## Chromatin assembly factor 1 subunit B (CHAF1B), Chlorocebus sabaeus

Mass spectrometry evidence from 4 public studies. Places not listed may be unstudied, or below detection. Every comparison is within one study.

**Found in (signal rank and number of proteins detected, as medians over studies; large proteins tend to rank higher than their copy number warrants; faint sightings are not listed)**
  COS-7 cells	rank 970 of 7900 (1 study)
  Vero E6 cells (Chlorocebus sabaeus with Severe acute respiratory syndrome coronavirus 2)	rank 1700 of 4400 (3 studies, 1600 to 2800)
  Vero E6 cells	rank 2000 of 5100 (2 studies, 1400 to 2700)